== mcm2 – DNA replication licensing factor mcm2 in Xenopus laevis ==

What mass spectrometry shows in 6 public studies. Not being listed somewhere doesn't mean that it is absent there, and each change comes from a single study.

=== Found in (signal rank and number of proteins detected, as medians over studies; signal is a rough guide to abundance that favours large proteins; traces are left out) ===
- oocytes [no. 430 of 5100 (1 study)]
- animal cap blastomeres [no. 300 of 740 (1 study)]

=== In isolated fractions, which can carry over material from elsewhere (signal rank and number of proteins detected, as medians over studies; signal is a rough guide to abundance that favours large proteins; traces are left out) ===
- egg extract, chromatin [no. 8 of 460 (1 study)]

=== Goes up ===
- sperm chromatin re-isolated from Xenopus laevis egg extract; UV-C irradiated DNA vs untreated DNA: 4.4-fold (n=4)

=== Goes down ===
- Xenopus laevis A6-MCI kidney epithelial cells (inducible Multicilin); dexamethasone (72 h) vs not induced: 2-fold (n=3)

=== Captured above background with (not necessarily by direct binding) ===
- DNA-bead pull-downs from Xenopus laevis egg extract; DNA beads vs control: 280-fold (n=4)